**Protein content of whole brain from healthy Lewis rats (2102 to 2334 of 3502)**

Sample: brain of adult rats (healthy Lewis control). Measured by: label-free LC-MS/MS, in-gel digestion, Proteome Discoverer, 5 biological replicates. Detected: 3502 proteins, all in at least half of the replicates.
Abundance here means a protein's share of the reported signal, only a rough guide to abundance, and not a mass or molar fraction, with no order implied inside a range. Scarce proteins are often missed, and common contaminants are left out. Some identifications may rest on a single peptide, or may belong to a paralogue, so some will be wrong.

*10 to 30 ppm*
id	protein
AAB00991.1	cytochrome c oxidase subunit I (mitochondrion)
AAI66802.1	Ttc9 protein
AAP92612.1	
AAP92653.1	
AAS66236.1	
AAS66282.1	
Abhd12	Lysophosphatidylserine lipase ABHD12
ABK60212.1	Phospholipase C delta 1 long form
Acta2	Actin, aortic smooth muscle
ADD16471.1	
Ampd3	AMP deaminase 3
Anks1b	Ankyrin repeat and sterile alpha motif domain-containing protein 1B
Apex1	DNA repair nuclease/redox regulator APEX1
Apoa4	Apolipoprotein A-IV
Arhgap35	Rho GTPase-activating protein 35
Arl1	ADP-ribosylation factor-like protein 1
Atg3	Ubiquitin-like-conjugating enzyme ATG3
Atp12a	Potassium-transporting ATPase alpha chain 2
Atp5if1	ATPase inhibitor, mitochondrial
Bag5	BAG family molecular chaperone regulator 5
Bles03	UPF0696 protein C11orf68 homolog
Camkk2	Calcium/calmodulin-dependent protein kinase kinase 2
Cavin1	Caveolae-associated protein 1
Cd151	CD151 antigen
Celf2	CUGBP Elav-like family member 2
Ciapin1	Anamorsin
Clic1	Chloride intracellular channel protein 1
Copg1	Coatomer subunit gamma-1
Coq3	Ubiquinone biosynthesis O-methyltransferase, mitochondrial
Cox6a1	Cytochrome c oxidase subunit 6A1, mitochondrial
Cps1	Carbamoyl-phosphate synthase [ammonia], mitochondrial
Cryl1	Lambda-crystallin homolog
Cyp51a1	Lanosterol 14-alpha demethylase
Dagla	Diacylglycerol lipase-alpha
Ddx46	Probable ATP-dependent RNA helicase DDX46
Dgkg	Diacylglycerol kinase gamma
Dgkq	Diacylglycerol kinase theta
Dnph1	5-hydroxymethyl-dUMP N-hydrolase
EDL78062.1	fetuin beta, isoform CRA_a
EDL78073.1	
EDL81269.1	
EDL81281.1	pantothenate kinase 4
EDL85659.1	acidic (leucine-rich) nuclear phosphoprotein 32 family, member E, isoform CRA_b
EDL89220.1	LSM7 homolog, U6 small nuclear RNA associated (S. cerevisiae) (predicted), isoform CRA_e
EDL90751.1	rCG38662, isoform CRA_a
EDL91651.1	similar to KIAA0368 (predicted)
EDL93764.1	rCG57402, isoform CRA_a
EDL95505.1	ferredoxin 1
EDL99909.1	Kv channel interacting protein 4, isoform CRA_a
EDM01213.1	peroxin 2, isoform CRA_a
EDM01734.1	rCG29981, isoform CRA_e
EDM04852.1	rCG34136, isoform CRA_a
EDM07491.1	rCG54248, isoform CRA_c
EDM09883.1	
EDM16936.1	rCG48980, isoform CRA_b
EDM18573.1	malic enzyme 3, NADP(+)-dependent, mitochondrial (predicted), isoform CRA_a
Eif3i	Eukaryotic translation initiation factor 3 subunit I
Eif3j	Eukaryotic translation initiation factor 3 subunit J
Emb	Embigin
Exoc8	Exocyst complex component 8
Fbxl16	F-box/LRR-repeat protein 16
Gclc	Glutamate--cysteine ligase catalytic subunit
Gria4	Glutamate receptor 4
Grp	Gastrin-releasing peptide
Gucy1b1	Guanylate cyclase soluble subunit beta-1
Hsp90ab1	Heat shock protein HSP 90-beta
Hspa13	Heat shock 70 kDa protein 13
Ilf3	Interleukin enhancer-binding factor 3
Itm2c	Integral membrane protein 2C
Kcna1	Potassium voltage-gated channel subfamily A member 1
Kcnma1	Calcium-activated potassium channel subunit alpha-1
Kif5a	Kinesin heavy chain isoform 5A
Kl	Klotho
Lamp5	Lysosome-associated membrane glycoprotein 5
Lamtor1	Ragulator complex protein LAMTOR1
Man2c1	Alpha-mannosidase 2C1
Mat2b	Methionine adenosyltransferase 2 subunit beta
Mccc1	Methylcrotonoyl-CoA carboxylase subunit alpha, mitochondrial
Mecp2	Methyl-CpG-binding protein 2
Mesd	LRP chaperone MESD
Mogs	Mannosyl-oligosaccharide glucosidase
Mri1	Methylthioribose-1-phosphate isomerase
Mrps7	Small ribosomal subunit protein uS7m
Msrb2	Methionine-R-sulfoxide reductase B2, mitochondrial
Myadm	Myeloid-associated differentiation marker
Ncstn	Nicastrin
Neo1	Neogenin
Nln	Neurolysin, mitochondrial
Nova1	RNA-binding protein Nova-1
NP_001006955.1	bifunctional coenzyme A synthase precursor
NP_001008890.1	hemoglobin subunit epsilon 1
NP_001011959.2	lysosomal protective protein precursor
NP_001020582.1	DnaJ homolog subfamily A member 4
NP_001025200.1	COMM domain-containing protein 7
NP_001035266.2	Protein MON2 homolog
NP_001037756.1	Splicing factor U2AF 35 kDa subunit
NP_001093946.1	nectin-1 precursor
NP_001094186.1	Son of sevenless homolog 1
NP_001094371.1	Alpha-1-syntrophin
NP_001099541.1	Coiled-coil domain-containing protein 124
NP_001099555.1	Dynactin subunit 6
NP_001099576.1	Eukaryotic translation elongation factor 1 epsilon-1
NP_001099630.1	Trafficking protein particle complex 8
NP_001100203.1	trafficking protein particle complex subunit 6B
NP_001100421.1	Cullin-4B
NP_001100476.1	ATP synthase mitochondrial F1 complex assembly factor 2
NP_001100481.1	Mannose-P-dolichol utilization defect 1 protein
NP_001100626.1	Squamous cell carcinoma antigen recognized by T-cells 3
NP_001100900.1	Pyruvate dehydrogenase phosphatase regulatory subunit, mitochondrial
NP_001100998.1	Guanosine-3',5'-bis(diphosphate) 3'-pyrophosphohydrolase MESH1
NP_001101143.2	Cystine/glutamate transporter
NP_001101727.1	Ras-related protein Rab-33A
NP_001101916.1	ATP-binding cassette sub-family E member 1
NP_001102493.1	Pinin
NP_001102728.1	Transmembrane protein 70, mitochondrial
NP_001102800.1	cerebellin-3 precursor
NP_001102977.1	SRA stem-loop-interacting RNA-binding protein, mitochondrial
NP_001102981.1	Haloacid dehalogenase-like hydrolase domain-containing protein 3
NP_001108518.1	density-regulated protein
NP_001166901.1	Breast carcinoma amplified sequence 3
NP_001178661.1	Holocytochrome c synthase
NP_001186121.1	28S ribosomal protein S27, mitochondrial isoform 1
NP_001258110.1	OCIA domain-containing protein 2
NP_001258145.2	Serine/threonine-protein kinase SIK3
NP_001258179.1	syntaxin-binding protein 5-like
NP_001258259.1	thioredoxin domain-containing protein 5 precursor
NP_001264231.1	Eukaryotic translation initiation factor 3 subunit F
NP_062019.2	Protein bassoon
NP_062215.1	regulator of G-protein signaling 6
NP_445916.1	spermidine synthase
NP_446155.1	Dual specificity mitogen-activated protein kinase kinase 6
NP_446418.1	laminin subunit gamma-1 precursor
NP_663774.1	Bartomin
NP_703197.1	protein phosphatase 1 regulatory subunit 17
NP_955412.1	Eukaryotic translation initiation factor 2 subunit 2
Nudcd2	NudC domain-containing protein 2
Pafah1b3	Platelet-activating factor acetylhydrolase IB subunit alpha1
Pllp	Plasmolipin
Ppif	Peptidyl-prolyl cis-trans isomerase F, mitochondrial
Ppip5k1	Inositol hexakisphosphate and diphosphoinositol-pentakisphosphate kinase 1
Ppp4c	Serine/threonine-protein phosphatase 4 catalytic subunit
Prune2	Protein prune homolog 2
Ptpn23	Tyrosine-protein phosphatase non-receptor type 23
Puf60	Poly(U)-binding-splicing factor PUF60
Q6MG12	Uncharacterized protein C6orf136 homolog
Rasgrf1	Ras-specific guanine nucleotide-releasing factor 1
Rgn	Regucalcin
S1pr1	Sphingosine 1-phosphate receptor 1
Safb	Scaffold attachment factor B1
Scn2b	Sodium channel regulatory subunit beta-2
Shank2	SH3 and multiple ankyrin repeat domains protein 2
Sirpa	Tyrosine-protein phosphatase non-receptor type substrate 1
Slc22a23	Solute carrier family 22 member 23
Slc25a20	Mitochondrial carnitine/acylcarnitine carrier protein
Slc38a3	Sodium-coupled neutral amino acid transporter 3
Smpd3	Sphingomyelin phosphodiesterase 3
Ssr1	Translocon-associated protein subunit alpha
Trim23	E3 ubiquitin-protein ligase TRIM23
Uba5	Ubiquitin-like modifier-activating enzyme 5
Ufd1	Ubiquitin recognition factor in ER-associated degradation protein 1
Unc13a	Protein unc-13 homolog A
Uqcc2	Ubiquinol-cytochrome-c reductase complex assembly factor 2
Vcpip1	Deubiquitinating protein VCPIP1
Wasl	Actin nucleation-promoting factor WASL
XP_001063895.2	protein disulfide-isomerase TMX3 isoform X2
XP_001066941.2	raftlin-2
XP_001069984.1	182 kDa tankyrase-1-binding protein
XP_002726674.2	diablo homolog, mitochondrial-like isoform X1
XP_002728474.1	40S ribosomal protein S28
XP_003751559.2	dolichol-phosphate mannosyltransferase subunit 3-like
XP_003753425.1	kinesin light chain 2
XP_006222035.1	sacsin isoform X1
XP_006224502.1	plakophilin-4 isoform X1
XP_006225000.1	late secretory pathway protein AVL9 homolog isoform X1
XP_006225540.1	ERI1 exoribonuclease 3 isoform X1
XP_006227485.1	60S ribosomal protein L24-like
XP_006227708.1	vacuolar protein sorting-associated protein VTA1 homolog isoform X1
XP_006230107.1	ubiquitin carboxyl-terminal hydrolase 47 isoform X2
XP_006230588.1	NAD-dependent protein deacetylase sirtuin-3, mitochondrial isoform X1
XP_006232323.1	DCN1-like protein 1 isoform X1
XP_006233084.1	hydroxyacid oxidase 2 isoform X1
XP_006233493.1	endophilin-B1 isoform X1
XP_006235068.1	receptor-type tyrosine-protein phosphatase alpha isoform X1
XP_006237310.1	bcl-2-like protein 13 isoform X1
XP_006237563.1	fructose-2,6-bisphosphatase TIGAR isoform X1
XP_006239135.1	regulator of chromosome condensation isoform X1
XP_006239145.1	ribosomal protein S6 kinase alpha-1 isoform X1
XP_006239234.1	F-actin-capping protein subunit beta isoform X2
XP_006241582.1	protein LYRIC isoform X1
XP_006242980.1	C2 domain-containing protein 2-like isoform X2
XP_006245062.2	basic leucine zipper and W2 domain-containing protein 1 isoform X1
XP_006245475.1	retinal rod rhodopsin-sensitive cGMP 3',5'-cyclic phosphodiesterase subunit delta isoform X1
XP_006246187.1	gamma-aminobutyric acid receptor subunit gamma-2 isoform X1
XP_006248253.1	ADP-ribosylation factor-like protein 6 isoform X1
XP_006248303.1	PEST proteolytic signal-containing nuclear protein isoform X4
XP_006248928.1	delphilin isoform X2
XP_006249625.1	golgin subfamily A member 3 isoform X1
XP_006250724.1	heterogeneous nuclear ribonucleoprotein D-like isoform X1
XP_006251842.1	filamin-B isoform X1
XP_006252054.1	epimerase family protein SDR39U1 isoform X1
XP_006256458.1	heterogeneous nuclear ribonucleoprotein H3-like isoform X1
XP_006256522.1	vacuolar protein sorting-associated protein 26A isoform X1
XP_008757498.1	protein C19orf12 homolog isoform X1
XP_008759863.1	ankyrin repeat and SOCS box protein 6 isoform X1
XP_008762861.1	translation initiation factor IF-2-like
XP_008763070.1	enhancer of rudimentary homolog isoform X2
XP_008763556.2	liprin-alpha-2 isoform X1
XP_008766896.1	mycophenolic acid acyl-glucuronide esterase, mitochondrial isoform X2
XP_008767491.1	citron Rho-interacting kinase isoform X1
XP_008769581.1	ankyrin-1 isoform X3
XP_008770928.1	vacuolar protein sorting-associated protein 52 homolog isoform X1
XP_008772695.1	MARCKS-related protein-like
XP_008773055.1	sorbin and SH3 domain-containing protein 1 isoform X10
XP_008774934.1	SH2 domain-containing protein 7 isoform X1
XP_017444197.1	protein O-GlcNAcase isoform X1
XP_017445290.1	nucleobindin-1 isoform X1
XP_017445292.1	plasminogen isoform X1
XP_017448703.1	voltage-gated potassium channel subunit beta-2 isoform X6
XP_017452627.1	1-phosphatidylinositol 4,5-bisphosphate phosphodiesterase delta-3 isoform X1
XP_017452752.1	microtubule-associated serine/threonine-protein kinase 4 isoform X2
XP_017452778.1	rap1 GTPase-activating protein 2 isoform X1
XP_017452873.1	C-Jun-amino-terminal kinase-interacting protein 4 isoform X1
XP_017453741.1	huntingtin-interacting protein 1 isoform X1
XP_017454787.1	actin-binding LIM protein 2 isoform X1
XP_017455074.1	dedicator of cytokinesis protein 9 isoform X1
XP_017456444.1	rho GTPase-activating protein 26 isoform X1
XP_017457096.1	poly(rC)-binding protein 3 isoform X1
XP_017460033.1	calcineurin B homologous protein 3 isoform X3
XP_213492.3	116 kDa U5 small nuclear ribonucleoprotein component isoform X1
XP_217630.3	sodium/hydrogen exchanger 6 isoform X1
XP_230013.1	60S ribosomal protein L15-like
Zfr	Zinc finger RNA-binding protein
Zwint	Outer kinetochore KNL1 complex subunit ZWINT